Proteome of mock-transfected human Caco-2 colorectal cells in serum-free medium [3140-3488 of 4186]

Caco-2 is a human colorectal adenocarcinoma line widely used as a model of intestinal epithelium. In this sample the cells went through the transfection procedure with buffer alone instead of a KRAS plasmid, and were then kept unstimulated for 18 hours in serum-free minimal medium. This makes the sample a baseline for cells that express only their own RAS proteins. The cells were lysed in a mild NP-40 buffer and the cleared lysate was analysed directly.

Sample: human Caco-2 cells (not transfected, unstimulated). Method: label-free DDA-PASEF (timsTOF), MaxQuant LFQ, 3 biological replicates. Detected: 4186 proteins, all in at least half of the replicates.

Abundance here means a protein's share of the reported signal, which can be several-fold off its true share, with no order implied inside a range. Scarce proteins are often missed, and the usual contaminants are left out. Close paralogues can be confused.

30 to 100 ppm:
Lysophosphatidylserine lipase ABHD12 (ABHD12); Armadillo repeat-containing protein 8 (ARMC8); BRCA1-associated protein (BRAP); Centrosomal protein of 41 kDa (CEP41); Cartilage-associated protein (CRTAP); ATP-dependent RNA helicase DDX50 (DDX50); Dipeptidyl peptidase 2 (DPP7); General transcription and DNA repair factor IIH helicase/translocase subunit XPB (ERCC3); GH3 domain-containing protein (GHDC); DNA replication complex GINS protein PSF2 (GINS2); Golgin subfamily A member 5 (GOLGA5); Gephyrin (GPHN); Mediator of RNA polymerase II transcription subunit 27 (MED27); Protein ENL (MLLT1); ATPase MORC2 (MORC2); Phosphatidylinositol-3,5-bisphosphate 3-phosphatase MTMR2 (MTMR2); NGFI-A-binding protein 1 (NAB1); Nuclear ubiquitous casein and cyclin-dependent kinase substrate 1 (NUCKS1); Protein OS-9 (OS9); PHD finger-like domain-containing protein 5A (PHF5A).
Serine/threonine-protein kinase N2 (PKN2); Pleckstrin-2 (PLEK2); Peptidyl-prolyl cis-trans isomerase E (PPIE); Tyrosine-protein phosphatase non-receptor type 6 (PTPN6); 6-pyruvoyl tetrahydrobiopterin synthase (PTS); Scavenger receptor class B member 1 (SCARB1); Sec1 family domain-containing protein 2 (SCFD2); Endophilin-B2 (SH3GLB2); Histone RNA hairpin-binding protein (SLBP); Solute carrier family 35 member E1 (SLC35E1); Spastin (SPAST); STAM-binding protein (STAMBP); Sulfotransferase 1A4 (SULT1A4/SULT1A3); von Willebrand factor A domain-containing protein 8 (VWA8); WD repeat-containing protein 75 (WDR75).

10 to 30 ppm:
AP2-associated protein kinase 1 (AAK1); Short-chain specific acyl-CoA dehydrogenase, mitochondrial (ACADS); Apoptotic chromatin condensation inducer in the nucleus (ACIN1); Lysosomal acid phosphatase (ACP2); Arf-GAP with GTPase, ANK repeat and PH domain-containing protein 3 (AGAP3); Arf-GAP domain and FG repeat-containing protein 2 (AGFG2); Protein argonaute-2 (AGO2); Axin interactor, dorsalization-associated protein (AIDA); RAC-beta serine/threonine-protein kinase (AKT2); Dol-P-Man:Man(5)GlcNAc(2)-PP-Dol alpha-1,3-mannosyltransferase (ALG3).
Ankyrin repeat domain-containing protein 40 (ANKRD40); Ankyrin repeat and SAM domain-containing protein 1A (ANKS1A); Amyloid-beta precursor protein (APP); ADP-ribosylation factor-related protein 1 (ARFRP1); Arginase-2, mitochondrial (ARG2); Rho GTPase-activating protein 27 (ARHGAP27); Rho guanine nucleotide exchange factor 12 (ARHGEF12); Rho guanine nucleotide exchange factor 18 (ARHGEF18); E3 ubiquitin-protein ligase ARIH2 (ARIH2); ADP-ribosylation factor-like protein 15 (ARL15).
ADP-ribosylation factor-like protein 2-binding protein (ARL2BP); ADP-ribosylation factor-like protein 3 (ARL3); Armadillo repeat-containing protein 1 (ARMC1); Acid ceramidase (ASAH1); Autophagy-related protein 16-1 (ATG16L1); Ubiquitin-like modifier-activating enzyme ATG7 (ATG7); Calcium-transporting ATPase type 2C member 1 (ATP2C1); V-type proton ATPase subunit d 1 (ATP6V0D1); BAG family molecular chaperone regulator 3 (BAG3); Brain acid soluble protein 1 (BASP1).
B-cell receptor-associated protein 29 (BCAP29); Bcl-2-like protein 13 (BCL2L13); Protein bicaudal D homolog 2 (BICD2); Integrator complex assembly factor BRAT1 (BRAT1); Bromodomain-containing protein 9 (BRD9); Splicing factor C9orf78 (C9orf78); Carbonic anhydrase 2 (CA2); Cytosolic arginine sensor for mTORC1 subunit 2 (CASTOR2); Coiled-coil domain-containing protein 50 (CCDC50); Cyclin-L2 (CCNL2).
CD44 antigen (CD44); CD63 antigen (CD63); Phosphatidate cytidylyltransferase 2 (CDS2); Homeobox protein CDX-2 (CDX2/CDX1); CCAAT/enhancer-binding protein zeta (CEBPZ); Centrin-2 (CETN2); Cilia- and flagella-associated protein 20 (CFAP20); Cilia- and flagella-associated protein 298 (CFAP298); Charged multivesicular body protein 2b (CHMP2B); Cytoskeleton-associated protein 2 (CKAP2).
Creatine kinase U-type, mitochondrial (CKMT1A); Carboxymethylenebutenolidase homolog (CMBL); CCR4-NOT transcription complex subunit 11 (CNOT11); Cordon-bleu protein-like 1 (COBLL1); Conserved oligomeric Golgi complex subunit 2 (COG2); COMM domain-containing protein 2 (COMMD2); COMM domain-containing protein 3 (COMMD3); Carnitine O-acetyltransferase (CRAT); CREB-binding protein (CREBBP); D-2-hydroxyglutarate dehydrogenase, mitochondrial (D2HGDH).
DDB1- and CUL4-associated factor 1 (DCAF1); Doublecortin domain-containing protein 1 (DCDC1); Endoribonuclease Dicer (DICER1); DIS3-like exonuclease 2 (DIS3L2); H/ACA ribonucleoprotein complex subunit DKC1 (DKC1); Disks large-associated protein 5 (DLGAP5); Dedicator of cytokinesis protein 10 (DOCK10); 2-(3-amino-3-carboxypropyl)histidine synthase subunit 1 (DPH1); Dual specificity protein phosphatase 23 (DUSP23); Dysferlin (DYSF).
ETS-related transcription factor Elf-1 (ELF1); Engulfment and cell motility protein 2 (ELMO2); Elongator complex protein 2 (ELP2); ER membrane protein complex subunit 4 (EMC4); ER membrane protein complex subunit 8 (EMC8); Echinoderm microtubule-associated protein-like 2 (EML2); Transcription and mRNA export factor ENY2 (ENY2); Histone acetyltransferase p300 (EP300); Bifunctional epoxide hydrolase 2 (EPHX2); Epidermal growth factor receptor substrate 15-like 1 (EPS15L1).
3'-5' exoribonuclease 1 (ERI1); Endoplasmic reticulum metallopeptidase 1 (ERMP1); Epithelial splicing regulatory protein 2 (ESRP2); Persulfide dioxygenase ETHE1, mitochondrial (ETHE1); Exocyst complex component 5 (EXOC5); Exosome complex component RRP45 (EXOSC9); Junctional adhesion molecule A (F11R); F-box/LRR-repeat protein 18 (FBXL18); F-BAR domain only protein 2 (FCHO2); Fibroblast growth factor receptor 4 (FGFR4/FGFR2/FGFR1).
FK506-binding protein 15 (FKBP15); FAD-dependent oxidoreductase domain-containing protein 2 (FOXRED2); Protein FRG1 (FRG1); pre-rRNA 2'-O-ribose RNA methyltransferase FTSJ3 (FTSJ3); GA-binding protein alpha chain (GABPA); N-acetylgalactosamine kinase (GALK2); 2-amino-3-ketobutyrate coenzyme A ligase, mitochondrial (GCAT); GPI-anchor transamidase component GPAA1 (GPAA1); GPALPP motifs-containing protein 1 (GPALPP1); Glycerol-3-phosphate dehydrogenase 1-like protein (GPD1L).
Glutathione peroxidase 7 (GPX7); Gasdermin-D (GSDMD); Transcription initiation factor IIB (GTF2B); Histone deacetylase 3 (HDAC3); Haloacid dehalogenase-like hydrolase domain-containing protein 3 (HDHD3); HEAT repeat-containing protein 1 (HEATR1); Protein HGH1 homolog (HGH1); HLA class I histocompatibility antigen, C alpha chain (HLA-C); Intercellular adhesion molecule 1 (ICAM1); Inosine-5'-monophosphate dehydrogenase 1 (IMPDH1).
Inverted formin-2 (INF2); Integrator complex subunit 11 (INTS11); Integrator complex subunit 13 (INTS13); Iron-responsive element-binding protein 2 (IREB2); Ubiquitin-like protein ISG15 (ISG15); Pre-mRNA-splicing factor ISY1 homolog (ISY1); Inositol-tetrakisphosphate 1-kinase (ITPK1); Histone acetyltransferase KAT7 (KAT7); E3 ubiquitin-protein ligase KCMF1 (KCMF1); 3-ketodihydrosphingosine reductase (KDSR).
Kinesin-associated protein 3 (KIFAP3); Kinetochore-associated protein 1 (KNTC1); Kynurenine--oxoglutarate transaminase 3 (KYAT3); Trans-3-hydroxy-L-proline dehydratase (L3HYPDH); Ragulator complex protein LAMTOR5 (LAMTOR5); Legumain (LGMN); LIM and senescent cell antigen-like-containing domain protein 1 (LIMS1/LIMS2); Lysosomal acid lipase/cholesteryl ester hydrolase (LIPA); Leucine-rich repeat-containing protein 40 (LRRC40); U6 snRNA-associated Sm-like protein LSm1 (LSM1).
LYR motif-containing protein 4 (LYRM4); Protein mab-21-like 4 (MAB21L4); Melanoma-associated antigen D1 (MAGED1); m-AAA protease-interacting protein 1, mitochondrial (MAIP1); Dual specificity mitogen-activated protein kinase kinase 7 (MAP2K7); MAP7 domain-containing protein 2 (MAP7D2); Muscleblind-like protein 1 (MBNL1); Methylcrotonoyl-CoA carboxylase subunit alpha, mitochondrial (MCCC1); MTOR-associated protein MEAK7 (MEAK7); Mediator of RNA polymerase II transcription subunit 16 (MED16).
Mediator of RNA polymerase II transcription subunit 30 (MED30); 12S rRNA N(4)-cytidine methyltransferase METTL15 (METTL15); RNA N(6)-adenosine-methyltransferase METTL16 (METTL16); Glutathione S-transferase 3, mitochondrial (MGST3); E3 ubiquitin-protein ligase Midline-1 (MID1); GATOR2 complex protein MIOS (MIOS); Mitotic interactor and substrate of PLK1 (MISP); Muskelin (MKLN1); Mixed lineage kinase domain-like protein (MLKL); DNA-3-methyladenine glycosylase (MPG).
U3 small nucleolar ribonucleoprotein protein MPP10 (MPHOSPH10); Myelin protein zero-like protein 1 (MPZL1); Large ribosomal subunit protein uL24m (MRPL24); Large ribosomal subunit protein mL43 (MRPL43); Large ribosomal subunit protein mL48 (MRPL48); Large ribosomal subunit protein mL55 (MRPL55); Small ribosomal subunit protein bS16m (MRPS16); Small ribosomal subunit protein mS40 (MRPS18B); Small ribosomal subunit protein uS2m (MRPS2); Small ribosomal subunit protein mS22 (MRPS22).
Small ribosomal subunit protein mS23 (MRPS23); Small ribosomal subunit protein uS3m (MRPS24); Small ribosomal subunit protein mS25 (MRPS25); Small ribosomal subunit protein uS5m (MRPS5); Mitochondrial ribosome-associated GTPase 2 (MTG2); Myotubularin-related protein 12 (MTMR12); Microsomal triglyceride transfer protein large subunit (MTTP); N-alpha-acetyltransferase 20 (NAA20); N-alpha-acetyltransferase 30 (NAA30); N-acetylated-alpha-linked acidic dipeptidase 2 (NAALAD2).
ATP-dependent (S)-NAD(P)H-hydrate dehydratase (NAXD); NBAS subunit of NRZ tethering complex (NBAS); NADH dehydrogenase [ubiquinone] 1 alpha subcomplex subunit 8 (NDUFA8); NADH dehydrogenase [ubiquinone] iron-sulfur protein 8, mitochondrial (NDUFS8); Nectin-2 (NECTIN2); Serine/threonine-protein kinase Nek7 (NEK7); Serine/threonine-protein kinase Nek9 (NEK9); Nuclear factor of activated T-cells 5 (NFAT5); Nipped-B-like protein (NIPBL); Nucleolar protein 16 (NOP16).
Nucleolar protein 56 (NOP56); tRNA (cytosine(72)-C(5))-methyltransferase NSUN6 (NSUN6); 5'(3')-deoxyribonucleotidase, cytosolic type (NT5C); 5'-nucleotidase domain-containing protein 3 (NT5DC3); Cytosolic Fe-S cluster assembly factor NUBP2 (NUBP2); Iron-sulfur cluster transfer protein NUBPL (NUBPL); Oxidized purine nucleoside triphosphate hydrolase (NUDT1); Protein numb homolog (NUMB); ADP-ribose glycohydrolase OARD1 (OARD1); Obscurin (OBSCN).
Occludin (OCLN); 2-oxoglutarate dehydrogenase complex component E1 (OGDH); Ubiquitin thioesterase otulin (OTULIN); Esterase OVCA2 (OVCA2); Prolyl 3-hydroxylase 1 (P3H1); Phosphofurin acidic cluster sorting protein 1 (PACS1); Protein PALS2 (PALS2); Pantothenate kinase 2, mitochondrial (PANK2); Protein mono-ADP-ribosyltransferase PARP14 (PARP14); PDZ and LIM domain protein 7 (PDLIM7).
3-phosphoinositide-dependent protein kinase 1 (PDPK1); PHD finger protein 3 (PHF3); Phosphatidylinositol 5-phosphate 4-kinase type-2 beta (PIP4K2B); 5'-3' exonuclease PLD3 (PLD3); Protein O-glucosyltransferase 2 (POGLUT2); DNA polymerase alpha subunit B (POLA2); DNA polymerase epsilon catalytic subunit A (POLE); DNA-directed RNA polymerase III subunit RPC1 (POLR3A); E3 ubiquitin-protein ligase PPP1R11 (PPP1R11); DNA primase large subunit (PRIM2).
Protein arginine N-methyltransferase 7 (PRMT7); Prominin-1 (PROM1); Pre-mRNA-splicing factor 38B (PRPF38B); Pentatricopeptide repeat-containing protein 1, mitochondrial (PTCD1); tRNA pseudouridine synthase Pus10 (PUS10); Sulfhydryl oxidase 2 (QSOX2); Queuine tRNA-ribosyltransferase catalytic subunit 1 (QTRT1); Queuine tRNA-ribosyltransferase accessory subunit 2 (QTRT2); Rab11 family-interacting protein 4 (RAB11FIP4); Ras-related protein Rab-22A (RAB22A).
Ras-related protein Rab-8B (RAB8B); Ras-specific guanine nucleotide-releasing factor RalGPS2 (RALGPS2); Ribosomal biogenesis factor (RBIS); RNA-binding protein 27 (RBM27); RNA-binding protein 34 (RBM34); CAAX prenyl protease 2 (RCE1); Retinol dehydrogenase 10 (RDH10); Retinol dehydrogenase 13 (RDH13); Retinol dehydrogenase 14 (RDH14); Receptor expression-enhancing protein 4 (REEP4).
RalBP1-associated Eps domain-containing protein 1 (REPS1); All-trans-retinol 13,14-reductase (RETSAT); Rho-related GTP-binding protein RhoG (RHOG); RIMS-binding protein 3A (RIMBP3/RIMBP3B/RIMBP3C); Ribosomal oxygenase 2 (RIOX2); Receptor-interacting serine/threonine-protein kinase 1 (RIPK1); E3 ubiquitin-protein ligase RNF113A (RNF113A); Regulation of nuclear pre-mRNA domain-containing protein 2 (RPRD2); Arginine/serine-rich coiled-coil protein 2 (RSRC2); Stearoyl-CoA desaturase (SCD).
Protein transport protein Sec61 subunit gamma (SEC61G); Histone-lysine N-methyltransferase SETD1A (SETD1A); Solute carrier family 12 member 4 (SLC12A4); Electrogenic aspartate/glutamate antiporter SLC25A13, mitochondrial (SLC25A13); Zinc transporter 7 (SLC30A7); Solute carrier family 35 member F6 (SLC35F6); Anion exchange protein 2 (SLC4A2); Sodium-dependent multivitamin transporter (SLC5A6); High affinity cationic amino acid transporter 1 (SLC7A1); Sarcolemmal membrane-associated protein (SLMAP).
SWI/SNF-related matrix-associated actin-dependent regulator of chromatin subfamily D member 1 (SMARCD1); Nonsense-mediated mRNA decay factor SMG9 (SMG9); Histone-lysine N-methyltransferase SMYD3 (SMYD3); Synaptosomal-associated protein 29 (SNAP29); Sorting nexin-18 (SNX18); Sorting nexin-30 (SNX30); Spermatogenesis-associated serine-rich protein 2 (SPATS2); Kinetochore protein Spc25 (SPC25); Serine/arginine-rich splicing factor 10 (SRSF10); Signal transducer and activator of transcription 5B (STAT5B/STAT5A).
Serine/threonine-protein kinase 17B (STK17B); Syntaxin-18 (STX18); Sulfotransferase 2A1 (SULT2A1); Synergin gamma (SYNRG); SUZ RNA-binding domain-containing (SZRD1); TGF-beta-activated kinase 1 and MAP3K7-binding protein 2 (TAB2); Transcription initiation factor TFIID subunit 7 (TAF7); RISC-loading complex subunit TARBP2 (TARBP2); TBC1 domain family member 9B (TBC1D9B); Tubulin-specific chaperone C (TBCC).
F-box-like/WD repeat-containing protein TBL1X (TBL1X/TBL1Y); Trichohyalin (TCHH); Tudor domain-containing protein 7 (TDRD7); THAP domain-containing protein 11 (THAP11); Probable tRNA(His) guanylyltransferase (THG1L); Tight junction protein 2 (TJP2); Tight junction protein ZO-3 (TJP3); Trimeric intracellular cation channel type B (TMEM38B); Transmembrane protein 41A (TMEM41A); Proton-transporting V-type ATPase complex assembly regulator TMEM9 (TMEM9).
Mitochondrial import receptor subunit TOM22 homolog (TOMM22); Mitochondrial import receptor subunit TOM70 (TOMM70); Torsin-1B (TOR1B); Tumor protein D53 (TPD52L1); TNF receptor-associated factor 2 (TRAF2); Translocating chain-associated membrane protein 1 (TRAM1); Zinc finger protein RFP (TRIM27); Triple functional domain protein (TRIO); Thyroid receptor-interacting protein 11 (TRIP11); Activating signal cointegrator 1 (TRIP4).
U5 small nuclear ribonucleoprotein TSSC4 (TSSC4); Tetratricopeptide repeat protein 4 (TTC4); TELO2-interacting protein 1 homolog (TTI1); Golgi apparatus membrane protein TVP23 homolog C (TVP23C/TVP23B); Ubiquitin-conjugating enzyme E2 G2 (UBE2G2); Ubiquitin conjugation factor E4 B (UBE4B); Ubiquitin-conjugating enzyme E2 variant 3 (UEVLD); UDP-glucuronosyltransferase 2A3 (UGT2A3); E3 ubiquitin-protein ligase UHRF1 (UHRF1); Regulator of nonsense transcripts 3B (UPF3B).
Harmonin (USH1C); Ubiquitin carboxyl-terminal hydrolase 19 (USP19); U3 small nucleolar RNA-associated protein 25 homolog (UTP25); Vacuolar protein sorting-associated protein 18 homolog (VPS18); Vacuolar protein sorting-associated protein 33B (VPS33B); Vacuolar protein sorting-associated protein 37B (VPS37B); WW domain-containing adapter protein with coiled-coil (WAC); WD repeat-containing protein 36 (WDR36); WD repeat-containing protein 43 (WDR43); ATPase WRNIP1 (WRNIP1).
E3 SUMO-protein ligase ZBED1 (ZBED1); Zinc finger CCCH domain-containing protein 14 (ZC3H14); Zinc finger protein-like 1 (ZFPL1); Zinc finger RNA-binding protein (ZFR).